Clic1, Chloride intracellular channel protein, Cricetulus griseus

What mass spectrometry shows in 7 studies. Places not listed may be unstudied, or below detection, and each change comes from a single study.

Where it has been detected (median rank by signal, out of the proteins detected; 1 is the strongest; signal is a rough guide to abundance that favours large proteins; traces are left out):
CHO-K1 cells; rank 88 of 3000 (5 studies, 19 to 350)
CHO cells; rank 72 of 1100 (1 study)
CHO-K1GS cells; rank 840 of 4700 (1 study)

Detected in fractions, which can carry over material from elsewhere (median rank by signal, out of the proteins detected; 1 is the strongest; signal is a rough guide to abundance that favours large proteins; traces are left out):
CHO-K1 cells, microvesicles; rank 65 of 300 (1 study)
CHO cells, culture medium; rank 230 of 1400 (1 study)